## Small-molecule content of newly formed red blood cells from wild-type mice

Red blood cells were collected from wild-type male mice eight days after every circulating red cell had been labelled with biotin by a single intravenous injection. The unlabelled cells were separated magnetically, so they are cells released into the blood during those eight days. To boost their number, the mice were bled one day after labelling, which stimulates new red cell production. Metabolites were measured by reversed-phase LC-MS/MS in positive ion mode.

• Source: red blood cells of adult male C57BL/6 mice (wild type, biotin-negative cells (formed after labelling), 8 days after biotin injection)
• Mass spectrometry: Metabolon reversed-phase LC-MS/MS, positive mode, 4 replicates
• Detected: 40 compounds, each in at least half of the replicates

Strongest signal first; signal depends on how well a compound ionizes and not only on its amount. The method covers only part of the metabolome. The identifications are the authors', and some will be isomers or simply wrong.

Rank	Molecule
1	Glutathione
2	CAR 2:0
3	Glutathione disulfide
4	Choline
5	Spermidine
6	Betaine
7	LPE 20:4 (tentative)
8	CAR 8:0
9	N6,N6,N6-Trimethyllysine
10	Ergothioneine
11	Heme (tentative)
12	Carnitine
13	AMP
14	LPE 22:6 (tentative)
15	Deoxycarnitine
16	Glutamine
17	Leucine
18	Proline
19	NAD+
20	Lysine
21	Phenylalanine
22	Creatine
23	Pantothenic acid
24	Pyroglutamic acid
25	Succinylcarnitine
26	Threonine
27	Citrulline
28	Tryptophan
29	5'-Methylthioadenosine
30	Taurine
31	gamma-Glutamylleucine
32	IMP
33	2-Aminoadipic acid
34	S-Methylglutathione
35	Stachydrine
36	Trigonelline
37	NMN
38	N-Acetylornithine
39	trans-4-Hydroxyproline
40	gamma-Glutamylvaline

Reduced glutathione heads the list, with its oxidized disulfide also high, in keeping with the strong antioxidant load red cells carry. Acetylcarnitine, choline, betaine, spermidine and ergothioneine are also prominent. Because the mice were bled to stimulate red cell production, this young population is probably rich in reticulocytes.